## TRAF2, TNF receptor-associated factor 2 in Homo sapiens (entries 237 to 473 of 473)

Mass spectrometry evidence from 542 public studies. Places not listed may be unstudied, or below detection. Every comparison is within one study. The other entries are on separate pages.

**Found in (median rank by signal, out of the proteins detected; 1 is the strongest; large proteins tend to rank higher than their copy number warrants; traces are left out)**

* iPSC-derived neurons [no. 3700 of 7400 (4 studies, 2900 to 4000)]
* OCI-AML5 cells [no. 3300 of 5900 (1 study)]
* A1847 cells [no. 2900 of 4400 (1 study)]
* HCCLM3 cells [no. 3300 of 5800 (1 study)]
* HK-2 cells (Homo sapiens with Severe acute respiratory syndrome coronavirus 2) [no. 2900 of 4300 (1 study)]
* esophagus [no. 3400 of 6000 (1 study)]
* 143B cells [no. 3000 of 4500 (1 study)]
* iPSC-derived endothelial cells [no. 3600 of 6700 (1 study)]
* HEL92.1.7 cells [no. 3400 of 5800 (1 study)]
* MCF10A cells [no. 3700 of 7300 (4 studies, 2700 to 4300)]
* fibroblasts [no. 3700 of 7000 (4 studies, 1700 to 5200)]
* H1299 cells [no. 3800 of 7500 (2 studies, 2900 to 4700)]
* skin [no. 3000 of 4700 (1 study)]
* SKM-1 cells [no. 3400 of 6000 (1 study)]
* Flp-In 293 cells [no. 3900 of 7700 (1 study)]
* retinal pigment epithelium [no. 3700 of 7100 (1 study)]
* SW620 cells [no. 3600 of 6800 (3 studies, 2400 to 3800)]
* HFFF-TERT fibroblasts (Homo sapiens with human cytomegalovirus) [no. 3400 of 5800 (1 study)]
* HAP1 cells [no. 3700 of 7100 (9 studies, middle half 3700 to 4200)]
* iPSC-derived retinal pigment epithelium [no. 3900 of 7600 (1 study)]
* EA.hy926 cells [no. 4000 of 7900 (2 studies, 3300 to 4600)]
* left ventricle [no. 3700 of 6700 (2 studies, 3200 to 4100)]
* dermal microvascular endothelial cells [no. 3700 of 6700 (2 studies, 3100 to 4200)]
* CD34+ hematopoietic stem/progenitor cells [no. 3700 of 7000 (1 study)]
* T-REx-293 cells [no. 4200 of 8900 (1 study)]
* A549 cells (Homo sapiens with Influenza B virus) [no. 3300 of 5300 (1 study)]
* iPSC-derived cardiac cells [no. 3700 of 6800 (1 study)]
* Calu-3 cells (Homo sapiens with Severe acute respiratory syndrome coronavirus 2) [no. 3900 of 7400 (4 studies, 2100 to 5000)]
* cerebral organoids [no. 3800 of 7200 (4 studies, 3500 to 4100)]
* pancreatic tumor [no. 4100 of 8200 (2 studies, 3900 to 4300)]
* HepG2 cells [no. 3900 of 7400 (14 studies, middle half 3200 to 4700)]
* tonsil [no. 3200 of 5000 (1 study)]
* SUM159PT cells [no. 3600 of 6400 (3 studies, 2700 to 3900)]
* choroid plexus organoids [no. 3600 of 6300 (1 study)]
* EGI-1 cells [no. 3500 of 5800 (1 study)]
* induced neurons [no. 4000 of 7600 (3 studies, 3800 to 4400)]
* Jurkat cells [no. 4000 of 7500 (9 studies, middle half 3500 to 4200)]
* colorectal tumor [no. 4600 of 10000 (1 study)]
* double-positive cells [no. 3500 of 5800 (1 study)]
* PL-21 cells [no. 3500 of 5700 (1 study)]
* SKOV3-IP1 cells [no. 3700 of 6300 (1 study)]
* testis [no. 3500 of 5700 (1 study)]
* MIA PaCa-2 cells [no. 3600 of 6100 (7 studies, 2300 to 5200)]
* HaCaT cells (Homo sapiens with Human alphaherpesvirus 1) [no. 3500 of 5800 (1 study)]
* KMS-34 cells [no. 3200 of 4700 (1 study)]
* KM12C cells [no. 3800 of 6800 (1 study)]
* iPSC-derived astrocytes (Homo sapiens with JC polyomavirus) [no. 4000 of 7600 (1 study)]
* SD-1 cells [no. 3500 of 5700 (1 study)]
* peripheral blood leukemia cells [no. 3500 of 5600 (2 studies, 3300 to 3700)]
* ME-1 cells [no. 3600 of 5800 (1 study)]
* liver metastasis [no. 3900 of 7000 (1 study)]
* lung [no. 4700 of 9800 (2 studies, 3700 to 5600)]
* AMO-1 cells [no. 3400 of 5300 (1 study)]
* cortical organoids [no. 3700 of 6100 (1 study)]
* bronchial epithelial cells (Homo sapiens with Severe acute respiratory syndrome-related coronavirus) [no. 3500 of 5400 (1 study)]
* head and neck squamous cell carcinoma tumor [no. 4500 of 9200 (1 study)]
* Calu-3 cells [no. 4100 of 7400 (2 studies, 3700 to 4500)]
* NCI-H292 cells [no. 3700 of 6000 (1 study)]
* breast tumor [no. 3600 of 5700 (2 studies, 2800 to 4300)]
* 1BR3-hTERT cells [no. 4100 of 7400 (1 study)]
* bronchial epithelial cells [no. 3500 of 5500 (1 study)]
* U251 cells [no. 3900 of 6600 (2 studies, 3200 to 4700)]
* D283 Med cells [no. 4700 of 9600 (1 study)]
* HFFF-TERT fibroblasts (Homo sapiens with Human betaherpesvirus 5) [no. 4000 of 7000 (2 studies, 3700 to 4300)]
* NT2-D1 cells [no. 3300 of 4800 (1 study)]
* PC-3 cells [no. 4200 of 7500 (3 studies, 3700 to 4200)]
* colon organoids [no. 4200 of 7500 (1 study)]
* cultured cancer cells [no. 4400 of 8300 (1 study)]
* cardiac organoids [no. 3900 of 6600 (1 study)]
* CD4+ T cells [no. 4300 of 7700 (2 studies, 3300 to 5200)]
* low-grade serous ovarian carcinoma cell lines [no. 3600 of 5500 (1 study)]
* HEK293T cells (Homo sapiens with Severe acute respiratory syndrome coronavirus 2) [no. 3500 of 5200 (1 study)]
* neurons [no. 3700 of 5800 (1 study)]
* foreskin fibroblasts [no. 4200 of 7200 (1 study)]
* A2780 cells [no. 4200 of 7300 (1 study)]
* differentiated neural progenitor cells [no. 3800 of 5900 (1 study)]
* valve interstitial cells [no. 4300 of 7600 (1 study)]
* OPM-2 cells [no. 4400 of 8100 (1 study)]
* pancreatic cancer cells [no. 4100 of 7000 (2 studies, 3600 to 4600)]
* stem cell-derived cerebral organoids [no. 3700 of 5600 (1 study)]
* U937 cells [no. 4100 of 6800 (2 studies)]
* prostate cancer cells [no. 4900 of 9600 (1 study)]
* NCI-H23 cells [no. 3900 of 6100 (2 studies, 2100 to 5600)]
* lymphoma cell lines [no. 4800 of 9100 (1 study)]
* SNU-387 cells [no. 4000 of 6300 (2 studies, 3000 to 5000)]
* KCNR cells [no. 4700 of 8700 (1 study)]
* HFFF2 cells [no. 4100 of 6700 (1 study)]
* U1 cells (Homo sapiens with Human immunodeficiency virus 1) [no. 4000 of 6400 (1 study)]
* 293T cells [no. 4400 of 7600 (1 study)]
* naive T cells [no. 3700 of 5400 (1 study)]
* mobilized peripheral blood CD34+ cells [no. 4600 of 8300 (1 study)]
* umbilical vein endothelial cells [no. 4000 of 6500 (1 study)]
* ARPE-19 cells [no. 4600 of 8300 (1 study)]
* prefrontal cortex [no. 4700 of 8500 (1 study)]
* MAST109 cells [no. 4700 of 8700 (1 study)]
* pancreatic islets [no. 4200 of 6900 (1 study)]
* 293T cells (Homo sapiens with Severe acute respiratory syndrome coronavirus 2) [no. 4400 of 7600 (1 study)]
* HUVEC [no. 4400 of 7500 (4 studies, 3400 to 5000)]
* neural progenitor cells [no. 4400 of 7300 (3 studies, 3500 to 5100)]
* liver spheroids [no. 3900 of 5900 (1 study)]
* MD55A3 cells [no. 4500 of 7700 (1 study)]
* gastric cancer cell lines [no. 4400 of 7500 (1 study)]
* Flp-In T-REx 293 cells [no. 4700 of 8300 (1 study)]
* skin organoid epidermis [no. 4300 of 7100 (1 study)]
* cholangiocytes [no. 4400 of 7500 (1 study)]
* WM239A cells [no. 4300 of 7200 (1 study)]
* A673 cells [no. 4100 of 6300 (1 study)]
* BJ-5ta cells [no. 4100 of 6400 (1 study)]
* SW1463 cells [no. 4800 of 8600 (1 study)]
* ovarian tumor [no. 4700 of 8100 (2 studies, 4700 to 4800)]
* iPSC-derived cardiomyocytes [no. 4300 of 6500 (3 studies, 3100 to 4600)]
* MEG-01 cells [no. 4600 of 7300 (2 studies, 4100 to 5100)]
* leukemic stem/progenitor cells [no. 4700 of 7800 (1 study)]
* Mast97 cells [no. 5000 of 8700 (1 study)]
* patient-derived tumoroids [no. 4400 of 6600 (1 study)]
* KYSE-270 cells [no. 4900 of 8300 (1 study)]
* liver endothelial cells [no. 5100 of 8400 (1 study)]
* blood outgrowth endothelial cells [no. 5100 of 8300 (1 study)]
* LPS141 cells [no. 4600 of 6600 (1 study)]
* jejunal enteroids [no. 4600 of 6700 (1 study)]
* aortic endothelial cells [no. 5200 of 8600 (1 study)]
* placenta barrier model [no. 4700 of 7000 (1 study)]
* brain endothelial cells [no. 5200 of 8500 (1 study)]
* cardiac endothelial cells [no. 5200 of 8400 (1 study)]
* COR-L24 cells [no. 5300 of 8500 (1 study)]
* medulloblastoma [no. 5100 of 7700 (2 studies, 4500 to 5700)]
* lung endothelial cells [no. 5400 of 8500 (1 study)]
* kidney endothelial cells [no. 5600 of 8500 (1 study)]
* medulloblastoma tumor [no. 5700 of 8300 (1 study)]
* endothelial colony forming cells [no. 5800 of 8300 (1 study)]

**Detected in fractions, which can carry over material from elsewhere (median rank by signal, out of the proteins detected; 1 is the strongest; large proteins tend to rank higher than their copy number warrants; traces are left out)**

* BLaER1 cells, chromatin [no. 560 of 4800 (1 study)]
* A549 cells, late endosomes (Homo sapiens with Influenza A virus) [no. 1400 of 7200 (1 study)]
* K562 cells, NP-40-soluble fraction [no. 1300 of 5400 (1 study)]
* fibroblasts, cytosol [no. 1400 of 6100 (1 study)]
* LAPC-4 cells, extracellular vesicles [no. 1700 of 5600 (1 study)]

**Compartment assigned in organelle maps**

* cytosol [HEK293 cells, SGBS preadipocytes, THP-1 cells, A549 cells]

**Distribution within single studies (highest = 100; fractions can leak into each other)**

* HCC1419 cells 100, BT-20 cells 53, T47D cells 51, SUM149PT cells 48, down to HCC38 cells 37
* MDA-MB-453 cells 100, SUM185PE cells 68, HCC2157 cells 68, MDA-MB-231 cells 66, down to HCC1937 cells 57
* induced pluripotent stem cells 100, embryoid bodies 87, foreskin fibroblasts 50
* RKO cells 100, HT-29 cells 59, induced pluripotent stem cells 54
* ML-2 cells 100, UT-7 cells 99, Kasumi-1 cells 87, HL-60 cells 78, down to U-937 cells 27
* SK-MEL-1 cells 100, SH-4 cells 31, G-361 cells 30, RPMI-7951 cells 17, down to SK-MEL-3 cells 13
* CAL-33 cells 100, HEK293T cells 55, SK-N-AS cells 49, Jurkat cells 36
* HuH-6 cells 100, PH5CH hepatocytes 69, Hep3B cells 63, Huh7 cells 63, down to SNU-387 cells 32
* K562 cells 100, MCF7 cells 97, BLM cells 82, LPS141 cells 66, down to NCI-H2030 cells 45
* AsPC-1 cells 100, Panc 10.05 cells 92, HPAC cells 76, PANC-1 cells 52, down to SW1990 cells 35
* Huh-6 cells 100, PH5CM-LTb1 cells 75, PH5CH-LTm cells 73, PH5CH cells 69, down to SNU-387 cells 32
* fractions of neural stem cells: cytosol 100, whole 81, nucleus 36
* fractions of HEK293T cells: REEP5-positive ER membrane vesicles 100, whole 16, microsomes 10

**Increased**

* dBET6-resistant vs parental [human A1847 ovarian cancer cells]: 1.9-fold (n=4)
* thalidomide-degrader-resistant vs parental [human A1847 ovarian cancer cells]: 1.7-fold (n=4)
* EBV infection (4 days) vs uninfected [primary B cells isolated from human peripheral blood and cultured]: 1.4-fold (n=3)
* triple-negative breast tumor vs matched adjacent non-tumor tissue [surgically resected breast tissue from patients with triple-negative breast cancer]: 1.9-fold (n=9)
* SARS-CoV-2 infection (24 h) vs mock [human Calu-3 cells]: 1.5-fold (n=3)
* cortical organoids (IDMA medium) vs undifferentiated iPSCs [10-week cortical organoids differentiated from human induced pluripotent stem cells vs human induced pluripotent stem cells (UCLiOO017-A-1 line)]: 2-fold (n=3)
* auxin-induced UPF1 depletion (15 h) vs DMSO [human HCT116 cells with auxin-inducible degron-tagged UPF1]: 1.5-fold (n=5)
* auxin-induced UPF1 depletion (24 h) vs DMSO [human HCT116 cells with auxin-inducible degron-tagged UPF1]: 1.5-fold (n=4)
* 25 µM mitragynine (24 h) vs DMSO vehicle [human HT-29 colorectal adenocarcinoma cells]: 1.7-fold (n=5)
* iPSC 201B7 vs parental dermal fibroblasts [human induced pluripotent stem cells 201B7 vs human dermal fibroblasts HDF1388 in culture]: 1.5-fold (n=3)
* ATP6V1E1 knockdown vs non-targeting control [lysosomes isolated by Lyso-IP from human K562 CRISPRi cells (total lysosomal extract)]: 2-fold (n=3)
* hepatocellular carcinoma tumor vs adjacent non-tumor tissue [liver tissue from patients with hepatocellular carcinoma]: 2-fold (n=124)
* Semliki Forest virus infection vs mock [human THP-1 cells]: 1.6-fold (n=4)

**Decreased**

* 22Rv1 prostate cancer cells vs benign RWPE-1 cells, both in MEM [human 22Rv1 prostate cancer cells vs human RWPE-1 benign prostate epithelial cells]: 2.2-fold (n=3)
* 24 h after induction vs uninduced, both DMSO vehicle [chromatin fraction of human BLaER1 cells]: quantified only in 0 h DMSO (n=3)
* bone marrow (immature) reticulocytes vs circulating reticulocytes [human bone marrow reticulocytes vs human circulating reticulocytes isolated from peripheral blood]: quantified only in circulating reticulocytes (n=4)
* TNFa-mix vs untreated [human Caco-2 cells]: 2-fold (n=6)
* STM METTL3 inhibitor vs DMSO [secreted proteins in conditioned medium of cultured human cells]: 1.5-fold (n=4)
* Sendai virus infection vs uninfected [subcellular fractions of human fibroblast cells]: 1.6-fold (n=3)
* Sendai virus (8 h) vs uninfected [human fibroblast cells]: 1.3-fold (n=2)
* cPDS vs untreated [human HEK293T cells]: 1.5-fold (n=5)
* MG132 vs DMSO in complete medium [human HEK293T cells]: 1.9-fold (n=4)
* simvastatin (25 µM, 48 h) vs vehicle control [human HepG2 cells]: quantified only in control (n=3, technical repeats)
* miR-940 overexpression vs control pre-miR transfection [human HT-1080 fibrosarcoma cells]: 1.5-fold (n=4)
* Inflachromene (5 days) vs untreated [proliferative early-passage human IMR90 lung fibroblasts]: 1.8-fold (n=3)
* induced hepatocytes vs iPSCs, both control [induced hepatocytes differentiated from human iPSCs in culture vs human induced pluripotent stem cells]: 1.9-fold (n=5)
* day 4 vs day 0 of neuronal differentiation [H9 human embryonic stem cells differentiating into induced neurons by NGN2 induction]: 1.4-fold (n=2)
* day 6 vs day 0 of neuronal differentiation [H9 human embryonic stem cells differentiating into induced neurons by NGN2 induction]: 1.3-fold (n=2)
* LPS (24 h) vs unstimulated [human iPSC-derived macrophages (KOLF2 line) differentiated in culture]: 2.8-fold (n=3)
* day 3 of neuronal differentiation vs undifferentiated iPSCs [human KOLF2.1J iPSCs differentiated into neurons in culture]: 1.6-fold (n=5)
* day 14 of neuronal differentiation vs undifferentiated iPSCs [human KOLF2.1J iPSCs differentiated into neurons in culture]: 1.6-fold (n=5)
* day 21 of neuronal differentiation vs undifferentiated iPSCs [human KOLF2.1J iPSCs differentiated into neurons in culture]: 2-fold (n=5)
* day 28 of neuronal differentiation vs undifferentiated iPSCs [human KOLF2.1J iPSCs differentiated into neurons in culture]: 1.9-fold (n=5)
* day 7 of differentiation vs day 0 iPSCs [human Ff-I01 iPSCs differentiated into hepatocyte-like cells in 2D culture]: 1.5-fold (n=3)
* day 9 of differentiation vs day 0 iPSCs [human Ff-I01 iPSCs differentiated into hepatocyte-like cells in 2D culture]: 1.6-fold (n=3)
* day 11 of differentiation vs day 0 iPSCs [human Ff-I01 iPSCs differentiated into hepatocyte-like cells in 2D culture]: 1.7-fold (n=3)
* day 13 of differentiation vs day 0 iPSCs [human Ff-I01 iPSCs differentiated into hepatocyte-like cells in 2D culture]: 2.3-fold (n=3); this study has 2 more such comparisons
* apical-out suspension culture vs Matrigel culture, both in differentiation medium for 6 days [human jejunal enteroids derived from adult stem cells]: 2.9-fold (n=4)
* PMA vs untreated, in SNORD127-inactivated cells [human K562 cells with SNORD127 gene inactivated]: 1.6-fold (n=3)
* PMA vs untreated, in SNORD98-inactivated cells [human K562 cells with SNORD98 gene inactivated]: 1.5-fold (n=4)
* LNCaP prostate cancer cells vs benign RWPE-1 cells, both in MEM [human LNCaP prostate cancer cells vs human RWPE-1 benign prostate epithelial cells]: 2.7-fold (n=3)
* radioresistant vs parental (radiosensitive) [human MDA-MB-231 triple-negative breast cancer cells]: 1.5-fold (n=3)
* 5 uM brequinar (24 h) vs DMSO [human PaTu-8902 pancreatic cancer cells]: 1.5-fold (n=3)
* 500 nM brequinar (7 days) vs DMSO [human PaTu-8902 pancreatic cancer cells]: 1.6-fold (n=3)
* 5 uM brequinar (7 days) vs DMSO [human PaTu-8902 pancreatic cancer cells]: 2-fold (n=3)
* PC3 prostate cancer cells vs benign RWPE-1 cells, both in MEM [human PC3 prostate cancer cells vs human RWPE-1 benign prostate epithelial cells]: 2.6-fold (n=3)
* 2% DMSO vs N2B27 medium without DMSO [human naive pluripotent stem cells differentiated in 2D culture toward trophectoderm]: 1.6-fold
* prostratin vs untreated [human U1 promonocytic cells latently infected with HIV-1]: 1.3-fold (n=3)
* temozolomide for 6 days vs untreated [human U251 glioblastoma cells under continuous temozolomide treatment]: 1.8-fold (n=5)
* TBXT-inhibiting DARPin D4 vs control DARPin E3_5, both with non-targeting sgRNA [human UM-Chor1 chordoma cells expressing Cas9]: 1.5-fold (n=3)
* TBXT-inhibiting DARPin D4 vs control DARPin E3_5, both with IGFBP3 knockout [human UM-Chor1 chordoma cells expressing Cas9]: 1.7-fold (n=3)

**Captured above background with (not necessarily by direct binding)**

* biotinylated TNF pulldown vs unlabeled TNF control [TNF receptor complexes pulled down with TNF from human BLM melanoma cells]: 89-fold (n=2)
* N-terminally tagged FIP200 proximity labeling vs HA-miniTURBO-GFP [miniTURBO proximity-labeling pull-downs from human cells stably expressing HA-miniTURBO constructs]: 5.6-fold (n=3)
* wild-type GCase pull-down vs empty vector control [anti-FLAG pull-downs from human Flp-In T-REx HEK293 cells inducibly expressing V5-FLAG-tagged GCase or empty vector]: 4.9-fold (n=2)
* E326K GCase pull-down vs empty vector control [anti-FLAG pull-downs from human Flp-In T-REx HEK293 cells inducibly expressing V5-FLAG-tagged GCase or empty vector]: 4.1-fold (n=2)
* RIPK2-miniTurbo pull-down vs GFP-miniTurbo, both DMSO [streptavidin pull-downs of miniTurbo proximity labelling in human Flp-In T-REx 293 cells]: 3.9-fold (n=3)
* anti-TOMM20 antibody vs control IgG [antibody-guided proximity-labeling pull-downs from human HEK293T cells]: 4.6-fold (n=3)
* ubiquitin pull-down vs empty beads [Strep-Tactin pull-downs from human HEK293T cell lysate]: quantified only in ubiquitin (n=3)
* PSMA4-BirA* pull-down vs BirA* alone [streptavidin pull-downs from human HEK293T (Flp-In T-REx 293) cells with tetracycline-induced expression of the biotin ligase BirA*, grown with biotin]: 3-fold (n=4)
* PSMC2-BirA* pull-down vs BirA* alone [streptavidin pull-downs from human HEK293T (Flp-In T-REx 293) cells with tetracycline-induced expression of the biotin ligase BirA*, grown with biotin]: 4.8-fold (n=4)
* EV RNA-tagged pull-down vs control, 3 h co-incubation [RNA-binding protein pull-downs from human Jurkat T cells co-incubated with EVs from RBE cells]: 3.6-fold (n=3)
* biotinylated TNF pulldown vs unlabeled TNF control [TNF receptor complexes pulled down with TNF from human melanoma cells]: 35-fold (n=3)
* ubiquitin bait vs empty beads [affinity enrichments from human SH-SY5Y cell extracts]: quantified only in Ub (n=3)
* non-hydrolyzable pS65-ubiquitin bait vs empty beads [affinity enrichments from human SH-SY5Y cell extracts]: quantified only in nh-pUb (n=3)
* YFP-PML pull-down vs wild-type control pull-down, both untreated [anti-GFP nanobody pull-downs from nuclear extracts of human U2OS cells]: quantified only in YFP-PML untreated (n=4)
* G3BP1-APEX vs NES-APEX pull-down, both with QUMA-1 and arsenate stress [streptavidin pull-downs of APEX-biotinylated proteins from tetracycline-induced human U2OS cells under sodium arsenate stress]: 2.3-fold (n=4)

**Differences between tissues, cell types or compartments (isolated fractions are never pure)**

* late vs early endosomes, infected without amphotericin B [Homo sapiens A549 cells]: 2.3-fold higher (n=3)
* nucleus vs cytosol, resting cells [Homo sapiens CD4+ T cells]: 4.9-fold lower (n=3)
* membrane/organelle fraction vs cytosol, resting cells [Homo sapiens CD4+ T cells]: 3-fold lower (n=3)
* fibroblasts vs iPSCs [Homo sapiens]: 2-fold lower (n=3)
* foreskin fibroblasts vs HS980 embryonic stem cells [Homo sapiens]: 1.3-fold lower (n=3)
* microsomes vs cell lysate [human HEK293T cells expressing cleavable epitope-tagged SEC61b]: 1.6-fold lower (n=3)
* HepG2 cells vs PH5CH hepatocytes [Homo sapiens]: 1.5-fold lower (n=3)
* nucleus vs whole cell input [human neural stem cells]: 2.1-fold lower (n=4)
* nucleus vs cytosol [human neural stem cells]: 2.6-fold lower (n=4)
* RKO cells vs iPSCs [Homo sapiens]: 1.8-fold higher (n=3)

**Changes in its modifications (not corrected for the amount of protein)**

* K27 ubiquitination (GlyGly-Lys) (Q12933): SARS-CoV-2 infection (24 h) vs mock [human A549-ACE2 cells]: quantified only in SARS-CoV-2 24 h (n=4)
* K481 GlyGly(K) remnant of ubiquitin and ISG15 conjugation (Q12933): ISG15 knockdown vs control [lipid droplets isolated from oleic acid-treated, Mycobacterium tuberculosis-infected human THP-1 macrophages]: 1.6-fold higher (n=3)
* S11 phosphorylation (Q12933): SCF (30 min) vs untreated [human skin-derived mast cells cultured from skin]: 4.9-fold higher (n=3)
* S11 phosphorylation (Q12933): SCF (30 min) vs untreated [human skin-derived mast cells cultured from foreskin tissue]: 4.9-fold higher (n=3)
* S11 phosphorylation (Q12933): LB-100 (4 µM, 12 h) vs untreated [human SW-480 colorectal adenocarcinoma cells]: 2.7-fold lower (n=4)
* S5 and/or S11 phosphorylation (Q12933): DYRK1A(WT)-SFB overexpression vs parental [human RPE-1 retinal pigment epithelial cells]: 1.9-fold lower (n=4)
* T7 phosphorylation (Q12933): cardiac progenitor cell EVs (30 min) vs PBS [human HMEC-1 microvascular endothelial cells]: 2.5-fold higher (n=3)
* T7 phosphorylation (Q12933): 10% serum (10 min) vs untreated [human ML-1 cells]: 1.6-fold lower (n=4)
* T7 phosphorylation (Q12933): DYRK1B-SFB overexpression (doxycycline, 36 h) vs DYRK1B control line [human RPE1 epithelial cells]: 3.4-fold higher (n=2)
* T7 phosphorylation (Q12933): LB-100 (4 µM, 12 h) vs untreated [human SW-480 colorectal adenocarcinoma cells]: 1.6-fold lower (n=4)
* T7 and/or S11 phosphorylation (Q12933): CT45 siRNA vs control siRNA, untreated [human 59M ovarian cancer cells]: 1.7-fold lower (n=4)
* T7 and/or S11 phosphorylation (Q12933): CT45 siRNA vs control siRNA, carboplatin [human 59M ovarian cancer cells]: 2-fold lower (n=4)